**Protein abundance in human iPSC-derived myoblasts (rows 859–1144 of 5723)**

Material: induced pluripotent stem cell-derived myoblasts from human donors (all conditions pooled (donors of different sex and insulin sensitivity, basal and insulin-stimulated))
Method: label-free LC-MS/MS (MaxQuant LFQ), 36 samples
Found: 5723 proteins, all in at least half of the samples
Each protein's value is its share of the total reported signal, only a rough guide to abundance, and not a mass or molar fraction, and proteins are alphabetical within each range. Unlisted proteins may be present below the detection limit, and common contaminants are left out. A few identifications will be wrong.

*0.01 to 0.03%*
ABCE1 [P61221]; ACAA2 [P42765]; ACADVL [P49748]; ACAT1 [P24752]; ACIN1 [Q9UKV3]; ACOT7 [O00154]; ACTN2 [P35609]; ADK [P55263]; AIMP1 [Q12904]; AK3 [Q9UIJ7]; ALCAM [Q13740]; ANXA4 [P09525]; AP1B1 [Q10567]; AP1G1 [O43747]; AP1M1 [Q9BXS5]; AP2M1 [Q96CW1]; APEH [P13798]; API5 [Q9BZZ5]; ARL3 [P36405]; ARL6IP5 [O75915]; ARPC1A [Q92747]; ARPC5 [O15511]; ASCC3 [Q8N3C0]; ATP5PD [O75947]; ATP5PO [P48047]; ATXN2L [Q8WWM7]; B2M [P61769]; BAG3 [O95817].
BCAP31 [P51572]; BCAT1 [P54687]; BOLA2 [Q9H3K6]; BRIX1 [Q8TDN6]; BUB3 [O43684]; CAMK2D [Q13557]; CAP2 [P40123]; CAPG [P40121]; CAPN1 [P07384]; CAPRIN1 [Q14444]; CBR1 [P16152]; CCAR1 [Q8IX12]; CD99 [P14209]; CDC37 [Q16543]; CDK1 [P06493]; CDV3 [Q9UKY7]; CEP170 [Q5SW79]; CFL2 [Q9Y281]; CHMP4B [Q9H444]; CIAPIN1 [Q6FI81]; CLINT1 [Q14677]; CNBP [P62633]; CNP [P09543]; COL4A2 [P08572]; COLGALT1 [Q8NBJ5]; COMT [P21964]; COPE [O14579]; COPS3 [Q9UNS2].
COPS4 [Q9BT78]; CORO1B [Q9BR76]; COX5B [P10606]; CPSF6 [Q16630]; CRYZ [Q08257]; CSNK2B [P67870]; CSPG4 [Q6UVK1]; CTBP1 [Q13363]; CYC1 [P08574]; CYRIB [Q9NUQ9]; CZIB [Q9NWV4]; DAZAP1 [Q96EP5]; DBNL [Q9UJU6]; DDAH1 [O94760]; DDAH2 [O95865]; DDX19A [Q9NUU7]; DDX42 [Q86XP3]; DECR1 [Q16698]; DKC1 [O60832]; DLG1 [Q12959]; DNAJB11 [Q9UBS4]; DNAJC8 [O75937]; DSG2 [Q14126]; DSP [P15924]; DST [Q03001]; DUT [P33316]; DYNC1LI2 [O43237]; ECI2 [O75521].
EEF1E1 [O43324]; EIF1AX [P47813]; EIF3D [O15371]; EIF3K [Q9UBQ5]; EIF4A2 [Q14240]; EIF6 [P56537]; ENAH [Q8N8S7]; ENO3 [P13929]; EPB41L3 [Q9Y2J2]; EPHA2 [P29317]; EPHX1 [P07099]; ERAP1 [Q9NZ08]; ERP29 [P30040]; ETFB [P38117]; ETHE1 [O95571]; EWSR1 [Q01844]; FAM3C [Q92520]; FAM50A [Q14320]; FAU [P62861]; FBN2 [P35556]; FEN1 [P39748]; FUS [P35637]; GALE [Q14376]; GBF1 [Q92538]; GET3 [O43681]; GLS [O94925]; GOLGB1 [Q14789]; GPC1 [P35052].
GPX1 [P07203]; GRHPR [Q9UBQ7]; GSTK1 [Q9Y2Q3]; GTF2I [P78347]; H1-10 [Q92522]; HCFC1 [P51610]; HGS [O14964]; HLA-A [P04439]; HMGA1 [P17096]; HNRNPUL1 [Q9BUJ2]; HPRT1 [P00492]; HSD17B10 [Q99714]; IDH3A [P50213]; ITGA3 [P26006]; JPT1 [Q9UK76]; JPT2 [Q9H910]; KLHL41 [O60662]; KPNA1 [P52294]; KPNA2 [P52292]; LAMP2 [P13473]; LARP1 [Q6PKG0]; LGALS3 [P17931]; LRPAP1 [P30533]; MACROH2A2 [Q9P0M6]; MAN2C1 [Q9NTJ4]; MAP2K2 [P36507]; MAT2B [Q9NZL9]; MEX3D [Q86XN8].
MGST3 [O14880]; MMS19 [Q96T76]; MPST [P25325]; MRPS27 [Q92552]; MT-CO2 [P00403]; MYO6 [Q9UM54]; NAA10 [P41227]; NACA [E9PAV3]; NAE1 [Q13564]; NANS [Q9NR45]; NAPA [P54920]; NCAM1 [P13591]; NDUFS3 [O75489]; NEFM [P07197]; NLN [Q9BYT8]; NMT1 [P30419]; NNT [Q13423]; NOMO1 [Q15155]; NPC2 [P61916]; NRBP1 [Q9UHY1]; NSF [P46459]; NSUN2 [Q08J23]; NT5C2 [P49902]; NUCB2 [P80303]; NUP155 [O75694]; NUP205 [Q92621]; NUP214 [P35658]; NUP98 [P52948].
OAT [P04181]; OPA1 [O60313]; OXSR1 [O95747]; PARVA [Q9NVD7]; PDHB [P11177]; PELP1 [Q8IZL8]; PGLS [O95336]; PGRMC1 [O00264]; PGRMC2 [O15173]; PIN1 [Q13526]; PITPNB [P48739]; PITRM1 [Q5JRX3]; PLD3 [Q8IV08]; PLIN2 [Q99541]; PLXNB2 [O15031]; PON2 [G3V1K3]; PPIF [P30405]; PPM1G [O15355]; PPP1R7 [Q15435]; PPP5C [P53041]; PRKACA [P17612]; PRKAR1A [P10644]; PRPF6 [O94906]; PRPS1 [P60891]; PRRC2C [Q9Y520]; PSMA4 [P25789]; PSMB3 [P49720]; PSMD14 [O00487].
PTGR1 [Q14914]; PTK7 [Q13308]; PTPN1 [P18031]; PTPN11 [Q06124]; PUF60 [Q9UHX1]; PXDN [Q92626]; PYCR1 [P32322]; RAB14 [P61106]; RAB2A [P61019]; RAB5C [P51148]; RAI14 [Q9P0K7]; RALY [Q9UKM9]; RBM3 [P98179]; RBM4 [Q9BWF3]; RBM8A [Q9Y5S9]; RCC1 [P18754]; RCN2 [Q14257]; RECQL [P46063]; RNPEP [Q9H4A4]; RO60 [P10155]; ROCK2 [O75116]; RPA1 [P27694]; RPL22 [P35268]; RPL29 [P47914]; RPL35A [P18077]; RPS24 [P62847]; RPS28 [P62857]; RPS6KA3 [P51812].
RRP12 [Q5JTH9]; RTRAF [Q9Y224]; SEC61A1 [P61619]; SERPINB9 [P50453]; SF3B5 [Q9BWJ5]; SFXN1 [Q9H9B4]; SGTA [O43765]; SH3GL1 [Q99961]; SLC25A1 [P53007]; SLC25A13 [Q9UJS0]; SLK [Q9H2G2]; SMARCA1 [P28370]; SMC1A [Q14683]; SNRPB/SNRPN [P14678]; SNRPE [P62304]; SNX3 [O60493]; SPAG9 [O60271]; SRP68 [Q9UHB9]; SRP72 [O76094]; SRSF2 [Q01130]; SRSF9 [Q13242]; SSR4 [P51571]; STAT1 [P42224]; STT3A [P46977]; SUCLG1 [P53597]; SUGT1 [Q9Y2Z0]; SUMO1 [P63165]; TARDBP [Q13148].
TBCA [O75347]; TBCB [Q99426]; TBCD [Q9BTW9]; TBCE [Q15813]; TCOF1 [Q13428]; TFG [Q92734]; TIMM44 [O43615]; TIPRL [O75663]; TMED2 [Q15363]; TMEM245 [Q9H330]; TMEM43 [Q9BTV4]; TMPO [P42166]; TMSB10 [P63313]; TNKS1BP1 [Q9C0C2]; TNNI1 [P19237]; TNPO3 [Q9Y5L0]; TP53BP1 [Q12888]; TPM2 [Q5TCU3]; TRA2B [P62995]; TSN [Q15631]; TTLL12 [Q14166]; UBA3 [Q8TBC4]; UBAP2L [F8W726]; UMPS [P11172]; UQCRFS1/UQCRFS1P1 [P47985]; UROD [P06132]; USP7 [Q93009]; VAPB [O95292].
VASP [P50552]; VBP1 [P61758]; VDAC3 [Q9Y277]; VPS26A [O75436]; XIRP1 [Q702N8]; YWHAH [Q04917].